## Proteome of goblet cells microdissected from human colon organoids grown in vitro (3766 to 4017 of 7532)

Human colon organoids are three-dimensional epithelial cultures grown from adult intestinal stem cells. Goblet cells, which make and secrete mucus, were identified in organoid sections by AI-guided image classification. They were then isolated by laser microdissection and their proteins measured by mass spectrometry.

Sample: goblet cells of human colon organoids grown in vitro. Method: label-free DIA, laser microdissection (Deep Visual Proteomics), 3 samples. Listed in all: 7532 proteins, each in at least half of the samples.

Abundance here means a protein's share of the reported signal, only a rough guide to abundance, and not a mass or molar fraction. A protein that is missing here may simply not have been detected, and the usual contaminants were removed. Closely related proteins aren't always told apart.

3766. HELLS (Lymphoid-specific helicase) | 26 ppm
3767. MET (Hepatocyte growth factor receptor) | 26 ppm
3768. FOCAD (Focadhesin) | 26 ppm
3769. ZZEF1 (Zinc finger ZZ-type and EF-hand domain-containing protein 1) | 26 ppm
3770. IVNS1ABP (Influenza virus NS1A-binding protein) | 26 ppm
3771. SFXN4 (Sideroflexin-4) | 26 ppm
3772. C19orf25 (UPF0449 protein C19orf25) | 26 ppm
3773. TEX10 (Testis-expressed protein 10) | 26 ppm
3774. EPB41L3 (Band 4.1-like protein 3) | 26 ppm
3775. MRPL3 (Large ribosomal subunit protein uL3m) | 26 ppm
3776. ARG1 (Arginase-1) | 26 ppm
3777. RALBP1 (RalA-binding protein 1) | 26 ppm
3778. UGT2A2 (UDP-glucuronosyltransferase 2A2) | 26 ppm
3779. GOLGA7 (Golgin subfamily A member 7) | 26 ppm
3780. ZPR1 (Zinc finger protein ZPR1) | 26 ppm
3781. ZNF106 (Zinc finger protein 106) | 26 ppm
3782. RARRES1 (Retinoic acid receptor responder protein 1) | 26 ppm
3783. PPWD1 (Peptidylprolyl isomerase domain and WD repeat-containing protein 1) | 26 ppm
3784. WDR3 (WD repeat-containing protein 3) | 26 ppm
3785. TINAGL1 (Tubulointerstitial nephritis antigen-like) | 26 ppm
3786. ATG16L1 (Autophagy-related protein 16-1) | 26 ppm
3787. ATG7 (Ubiquitin-like modifier-activating enzyme ATG7) | 26 ppm
3788. TIMM17B (Mitochondrial import inner membrane translocase subunit Tim17-B) | 26 ppm
3789. NOL3 (Nucleolar protein 3) | 26 ppm
3790. SCD5 (Stearoyl-CoA desaturase 5) | 26 ppm
3791. RGS12 (Regulator of G-protein signaling 12) | 26 ppm
3792. ELF3 (ETS-related transcription factor Elf-3) | 26 ppm
3793. SH2D4A (SH2 domain-containing protein 4A) | 26 ppm
3794. UBE2H (Ubiquitin-conjugating enzyme E2 H) | 26 ppm
3795. CDIPT (CDP-diacylglycerol--inositol 3-phosphatidyltransferase) | 26 ppm
3796. AKR1C2 (Aldo-keto reductase family 1 member C2) | 26 ppm
3797. PTPRM (Receptor-type tyrosine-protein phosphatase mu) | 26 ppm
3798. WDR44 (WD repeat-containing protein 44) | 26 ppm
3799. RAB9A (Ras-related protein Rab-9A) | 26 ppm
3800. CCDC90B (Coiled-coil domain-containing protein 90B, mitochondrial) | 26 ppm
3801. LTV1 (Protein LTV1 homolog) | 26 ppm
3802. WASHC3 (WASH complex subunit 3) | 26 ppm
3803. ARMC1 (Armadillo repeat-containing protein 1) | 26 ppm
3804. STK4 (Serine/threonine-protein kinase 4) | 26 ppm
3805. FCSK (L-fucose kinase) | 26 ppm
3806. CDKAL1 (Threonylcarbamoyladenosine tRNA methylthiotransferase) | 26 ppm
3807. TMC6 (Transmembrane channel-like protein 6) | 26 ppm
3808. WTAP (Pre-mRNA-splicing regulator WTAP) | 26 ppm
3809. NRDC (Nardilysin) | 26 ppm
3810. VWA2 (von Willebrand factor A domain-containing protein 2) | 26 ppm
3811. HOOK2 (Protein Hook homolog 2) | 26 ppm
3812. DPH2 (2-(3-amino-3-carboxypropyl)histidine synthase subunit 2) | 26 ppm
3813. ACAP2 (Arf-GAP with coiled-coil, ANK repeat and PH domain-containing protein 2) | 26 ppm
3814. PLEKHG3 (Pleckstrin homology domain-containing family G member 3) | 26 ppm
3815. RTN4IP1 (NAD(P)H oxidoreductase RTN4IP1, mitochondrial) | 26 ppm
3816. CDK2 (Cyclin-dependent kinase 2) | 26 ppm
3817. CCDC186 (Coiled-coil domain-containing protein 186) | 26 ppm
3818. PI4KA (Phosphatidylinositol 4-kinase alpha) | 26 ppm
3819. SNIP1 (Smad nuclear-interacting protein 1) | 26 ppm
3820. NIPBL (Nipped-B-like protein) | 26 ppm
3821. UBE2R2 (Ubiquitin-conjugating enzyme E2 R2) | 26 ppm
3822. CDK7 (Cyclin-dependent kinase 7) | 26 ppm
3823. XPNPEP2 (Xaa-Pro aminopeptidase 2) | 26 ppm
3824. DMAP1 (DNA methyltransferase 1-associated protein 1) | 26 ppm
3825. TMX2 (Thioredoxin-related transmembrane protein 2) | 26 ppm
3826. CARMIL2 (Capping protein, Arp2/3 and myosin-I linker protein 2) | 26 ppm
3827. BAIAP2L2 (BAR/IMD domain-containing adapter protein 2-like 2) | 26 ppm
3828. TFIP11 (Tuftelin-interacting protein 11) | 26 ppm
3829. ATPAF1 (ATP synthase mitochondrial F1 complex assembly factor 1) | 26 ppm
3830. RBFOX2 (RNA binding protein fox-1 homolog 2) | 26 ppm
3831. RALGAPB (Ral GTPase-activating protein subunit beta) | 26 ppm
3832. MAML1 (Mastermind-like protein 1) | 26 ppm
3833. LCMT1 (Leucine carboxyl methyltransferase 1) | 26 ppm
3834. NLE1 (Notchless protein homolog 1) | 26 ppm
3835. GTF3C1 (General transcription factor 3C polypeptide 1) | 26 ppm
3836. ME3 (NADP-dependent malic enzyme, mitochondrial) | 26 ppm
3837. MAN2A2 (Alpha-mannosidase 2x) | 26 ppm
3838. SCFD2 (Sec1 family domain-containing protein 2) | 26 ppm
3839. CGGBP1 (CGG triplet repeat-binding protein 1) | 26 ppm
3840. NCAPG (Condensin complex subunit 3) | 26 ppm
3841. SFXN2 (Sideroflexin-2) | 26 ppm
3842. PAIP2 (Polyadenylate-binding protein-interacting protein 2) | 26 ppm
3843. SELENOI (Ethanolaminephosphotransferase 1) | 25 ppm
3844. ABRAXAS2 (BRISC complex subunit Abraxas 2) | 25 ppm
3845. PDZD8 (PDZ domain-containing protein 8) | 25 ppm
3846. ATOX1 (Copper transport protein ATOX1) | 25 ppm
3847. UNG (Uracil-DNA glycosylase) | 25 ppm
3848. SMAD5 (Mothers against decapentaplegic homolog 5) | 25 ppm
3849. FAM98A (Protein FAM98A) | 25 ppm
3850. SH3BGRL (Adapter SH3BGRL) | 25 ppm
3851. GDA (Guanine deaminase) | 25 ppm
3852. RRP8 (Ribosomal RNA-processing protein 8) | 25 ppm
3853. PRUNE2 (Protein prune homolog 2) | 25 ppm
3854. NCAPH (Condensin complex subunit 2) | 25 ppm
3855. METTL14 (N(6)-adenosine-methyltransferase non-catalytic subunit METTL14) | 25 ppm
3856. TYMP (Thymidine phosphorylase) | 25 ppm
3857. TRAM1 (Translocating chain-associated membrane protein 1) | 25 ppm
3858. DNAH9 (Dynein axonemal heavy chain 9) | 25 ppm
3859. MORF4L2 (Mortality factor 4-like protein 2) | 25 ppm
3860. NPC2 (NPC intracellular cholesterol transporter 2) | 25 ppm
3861. ARL15 (ADP-ribosylation factor-like protein 15) | 25 ppm
3862. PLSCR1 (Phospholipid scramblase 1) | 25 ppm
3863. TMEM63B (Mechanosensitive cation channel TMEM63B) | 25 ppm
3864. ERN2 (Serine/threonine-protein kinase/endoribonuclease IRE2) | 25 ppm
3865. DOCK9 (Dedicator of cytokinesis protein 9) | 25 ppm
3866. EIF4G3 (Eukaryotic translation initiation factor 4 gamma 3) | 25 ppm
3867. DVL2 (Segment polarity protein dishevelled homolog DVL-2) | 25 ppm
3868. PLCB4 (1-phosphatidylinositol 4,5-bisphosphate phosphodiesterase beta-4) | 25 ppm
3869. ALG9 (Alpha-1,2-mannosyltransferase ALG9) | 25 ppm
3870. SLC4A4 (Electrogenic sodium bicarbonate cotransporter 1) | 25 ppm
3871. LHPP (Phospholysine phosphohistidine inorganic pyrophosphate phosphatase) | 25 ppm
3872. ABT1 (Activator of basal transcription 1) | 25 ppm
3873. KHNYN (Protein KHNYN) | 25 ppm
3874. VMP1 (Vacuole membrane protein 1) | 25 ppm
3875. AHCTF1 (Protein ELYS) | 25 ppm
3876. MAPKBP1 (Mitogen-activated protein kinase-binding protein 1) | 25 ppm
3877. DOCK5 (Dedicator of cytokinesis protein 5) | 25 ppm
3878. PLEKHA1 (Pleckstrin homology domain-containing family A member 1) | 25 ppm
3879. TVP23C (Golgi apparatus membrane protein TVP23 homolog C) | 25 ppm
3880. NPC1 (NPC intracellular cholesterol transporter 1) | 25 ppm
3881. FGD4 (FYVE, RhoGEF and PH domain-containing protein 4) | 25 ppm
3882. LSM14B (Protein LSM14 homolog B) | 25 ppm
3883. TBC1D5 (TBC1 domain family member 5) | 25 ppm
3884. THOC7 (THO complex subunit 7) | 25 ppm
3885. GPALPP1 (GPALPP motifs-containing protein 1) | 25 ppm
3886. UTP20 (Small subunit processome component 20 homolog) | 25 ppm
3887. GNL2 (Nucleolar GTP-binding protein 2) | 25 ppm
3888. C19orf53 (Leydig cell tumor 10 kDa protein homolog) | 25 ppm
3889. SULT1B1 (Sulfotransferase 1B1) | 25 ppm
3890. CHAF1B (Chromatin assembly factor 1 subunit B) | 25 ppm
3891. GJB3 (Gap junction beta-3 protein) | 25 ppm
3892. MDN1 (Midasin) | 25 ppm
3893. GTF2A1 (Transcription initiation factor IIA subunit 1) | 25 ppm
3894. DHX37 (Probable ATP-dependent RNA helicase DHX37) | 25 ppm
3895. ZNG1B (Zinc-regulated GTPase metalloprotein activator 1B) | 25 ppm
3896. PCSK9 (Proprotein convertase subtilisin/kexin type 9) | 25 ppm
3897. TIMM21 (Mitochondrial import inner membrane translocase subunit Tim21) | 25 ppm
3898. SRBD1 (S1 RNA-binding domain-containing protein 1) | 25 ppm
3899. FAM98C (Protein FAM98C) | 25 ppm
3900. FNDC3A (Fibronectin type-III domain-containing protein 3A) | 25 ppm
3901. TMEM209 (Transmembrane protein 209) | 25 ppm
3902. SCG2 (Secretogranin-2) | 25 ppm
3903. COMMD9 (COMM domain-containing protein 9) | 25 ppm
3904. MRPS33 (Small ribosomal subunit protein mS33) | 25 ppm
3905. CCDC50 (Coiled-coil domain-containing protein 50) | 25 ppm
3906. TXNDC9 (Thioredoxin domain-containing protein 9) | 25 ppm
3907. DHTKD1 (2-oxoadipate dehydrogenase complex component E1) | 25 ppm
3908. H2AC25/H2AC6 (Histone H2A type 3) | 25 ppm
3909. XPNPEP3 (Xaa-Pro aminopeptidase 3) | 25 ppm
3910. DCAF8 (DDB1- and CUL4-associated factor 8) | 25 ppm
3911. STRIP1 (Striatin-interacting protein 1) | 25 ppm
3912. NIPSNAP3A (Protein NipSnap homolog 3A) | 25 ppm
3913. PRPF38A (Pre-mRNA-splicing factor 38A) | 25 ppm
3914. AGTPBP1 (Cytosolic carboxypeptidase 1) | 25 ppm
3915. PIGK (GPI-anchor transamidase) | 25 ppm
3916. DENND1A (DENN domain-containing protein 1A) | 25 ppm
3917. ZDBF2 (DBF4-type zinc finger-containing protein 2) | 25 ppm
3918. MGLL (Monoglyceride lipase) | 25 ppm
3919. NAGLU (Alpha-N-acetylglucosaminidase) | 25 ppm
3920. CEP290 (Centrosomal protein of 290 kDa) | 25 ppm
3921. COMMD10 (COMM domain-containing protein 10) | 25 ppm
3922. CTDP1 (RNA polymerase II subunit A C-terminal domain phosphatase) | 25 ppm
3923. KCNAB2 (Voltage-gated potassium channel subunit beta-2) | 25 ppm
3924. SPOUT1 (28S rRNA (uridine-N(3))-methyltransferase) | 25 ppm
3925. SEC61G (Protein transport protein Sec61 subunit gamma) | 25 ppm
3926. DNASE2 (Deoxyribonuclease-2-alpha) | 25 ppm
3927. RBBP5 (Retinoblastoma-binding protein 5) | 25 ppm
3928. PGM2L1 (Glucose 1,6-bisphosphate synthase) | 25 ppm
3929. CAAP1 (Caspase activity and apoptosis inhibitor 1) | 25 ppm
3930. CAPN6 (Calpain-6) | 25 ppm
3931. MZT2B (Mitotic-spindle organizing protein 2B) | 25 ppm
3932. ACP5 (Tartrate-resistant acid phosphatase type 5) | 25 ppm
3933. RPS19BP1 (Active regulator of SIRT1) | 25 ppm
3934. UBR5 (E3 ubiquitin-protein ligase UBR5) | 25 ppm
3935. KLC2 (Kinesin light chain 2) | 25 ppm
3936. RPL7L1 (Ribosomal protein uL30-like) | 25 ppm
3937. TBX3 (T-box transcription factor TBX3) | 25 ppm
3938. SDHAF4 (Succinate dehydrogenase assembly factor 4, mitochondrial) | 25 ppm
3939. CDKN1C (Cyclin-dependent kinase inhibitor 1C) | 25 ppm
3940. DST (Dystonin) | 25 ppm
3941. ARHGEF5 (Rho guanine nucleotide exchange factor 5) | 25 ppm
3942. COPS7B (COP9 signalosome complex subunit 7b) | 25 ppm
3943. TRMT11 (tRNA (guanine(10)-N(2))-methyltransferase TRMT11) | 25 ppm
3944. FAM210A (Protein FAM210A) | 24 ppm
3945. MOB2 (MOB kinase activator 2) | 24 ppm
3946. BCS1L (Mitochondrial chaperone BCS1) | 24 ppm
3947. LRP2 (Low-density lipoprotein receptor-related protein 2) | 24 ppm
3948. COX16 (Cytochrome c oxidase assembly protein COX16 homolog, mitochondrial) | 24 ppm
3949. MRPL16 (Large ribosomal subunit protein uL16m) | 24 ppm
3950. MGME1 (Mitochondrial genome maintenance exonuclease 1) | 24 ppm
3951. GFM2 (Ribosome-releasing factor 2, mitochondrial) | 24 ppm
3952. KIF23 (Kinesin-like protein KIF23) | 24 ppm
3953. REPS2 (RalBP1-associated Eps domain-containing protein 2) | 24 ppm
3954. NENF (Neudesin) | 24 ppm
3955. PHKA2 (Phosphorylase b kinase regulatory subunit alpha, liver isoform) | 24 ppm
3956. COL9A1 (Collagen alpha-1(IX) chain) | 24 ppm
3957. MT-ND2 (NADH-ubiquinone oxidoreductase chain 2) | 24 ppm
3958. SMPDL3B (Acid sphingomyelinase-like phosphodiesterase 3b) | 24 ppm
3959. ZC3H4 (Zinc finger CCCH domain-containing protein 4) | 24 ppm
3960. ADAP1 (Arf-GAP with dual PH domain-containing protein 1) | 24 ppm
3961. RHOBTB3 (Rho-related BTB domain-containing protein 3) | 24 ppm
3962. RSBN1 (Lysine-specific demethylase 9) | 24 ppm
3963. PTER (N-acetyltaurine hydrolase) | 24 ppm
3964. CRTAP (Cartilage-associated protein) | 24 ppm
3965. POLR1A (DNA-directed RNA polymerase I subunit RPA1) | 24 ppm
3966. COA7 (Cytochrome c oxidase assembly factor 7) | 24 ppm
3967. GLTP (Glycolipid transfer protein) | 24 ppm
3968. GPATCH8 (G patch domain-containing protein 8) | 24 ppm
3969. ATP2B4 (Plasma membrane calcium-transporting ATPase 4) | 24 ppm
3970. SHPK (Sedoheptulokinase) | 24 ppm
3971. ADAM17 (Disintegrin and metalloproteinase domain-containing protein 17) | 24 ppm
3972. TMEM245 (Transmembrane protein 245) | 24 ppm
3973. NRBP1 (Nuclear receptor-binding protein) | 24 ppm
3974. VPS35L (VPS35 endosomal protein-sorting factor-like) | 24 ppm
3975. SP100 (Nuclear autoantigen Sp-100) | 24 ppm
3976. LPCAT3 (Lysophospholipid acyltransferase 5) | 24 ppm
3977. GABARAP (Gamma-aminobutyric acid receptor-associated protein) | 24 ppm
3978. TRAF2 (TNF receptor-associated factor 2) | 24 ppm
3979. WAPL (Wings apart-like protein homolog) | 24 ppm
3980. TMEM9 (Proton-transporting V-type ATPase complex assembly regulator TMEM9) | 24 ppm
3981. TTC27 (Tetratricopeptide repeat protein 27) | 24 ppm
3982. LUM (Lumican) | 24 ppm
3983. HSD3B1 (3 beta-hydroxysteroid dehydrogenase/Delta 5-->4-isomerase type 1) | 24 ppm
3984. RPF2 (Ribosome production factor 2 homolog) | 24 ppm
3985. PEX11B (Peroxisomal membrane protein 11B) | 24 ppm
3986. MED4 (Mediator of RNA polymerase II transcription subunit 4) | 24 ppm
3987. VPS37C (Vacuolar protein sorting-associated protein 37C) | 24 ppm
3988. MID1 (E3 ubiquitin-protein ligase Midline-1) | 24 ppm
3989. SCAF11 (Protein SCAF11) | 24 ppm
3990. NME6 (Nucleoside diphosphate kinase 6) | 24 ppm
3991. MST1R (Macrophage-stimulating protein receptor) | 24 ppm
3992. NUDT9 (ADP-ribose pyrophosphatase, mitochondrial) | 24 ppm
3993. SS18 (Protein SSXT) | 24 ppm
3994. BABAM2 (BRISC and BRCA1-A complex member 2) | 24 ppm
3995. CCDC93 (Coiled-coil domain-containing protein 93) | 24 ppm
3996. RUSF1 (RUS family member 1) | 24 ppm
3997. PLCD1 (1-phosphatidylinositol 4,5-bisphosphate phosphodiesterase delta-1) | 24 ppm
3998. ITSN1 (Intersectin-1) | 24 ppm
3999. MEAF6 (Chromatin modification-related protein MEAF6) | 24 ppm
4000. DEPTOR (DEP domain-containing mTOR-interacting protein) | 24 ppm
4001. RFC3 (Replication factor C subunit 3) | 24 ppm
4002. GPR39 (G-protein coupled receptor 39) | 24 ppm
4003. DUT (Deoxyuridine 5'-triphosphate nucleotidohydrolase, mitochondrial) | 24 ppm
4004. DENND2D (DENN domain-containing protein 2D) | 24 ppm
4005. LGALS8 (Galectin-8) | 24 ppm
4006. BCL7C (B-cell CLL/lymphoma 7 protein family member C) | 24 ppm
4007. ODR4 (Protein odr-4 homolog) | 24 ppm
4008. MRPL48 (Large ribosomal subunit protein mL48) | 24 ppm
4009. RCL1 (RNA 3'-terminal phosphate cyclase-like protein) | 24 ppm
4010. NCAPD3 (Condensin-2 complex subunit D3) | 24 ppm
4011. CTSZ (Cathepsin Z) | 24 ppm
4012. MAPK9 (Mitogen-activated protein kinase 9) | 24 ppm
4013. RUFY2 (RUN and FYVE domain-containing protein 2) | 24 ppm
4014. TRUB1 (Pseudouridylate synthase TRUB1) | 24 ppm
4015. SAP130 (Histone deacetylase complex subunit SAP130) | 24 ppm
4016. RAB11FIP1 (Rab11 family-interacting protein 1) | 24 ppm
4017. TRMT1 (tRNA (guanine(26)-N(2))-dimethyltransferase) | 24 ppm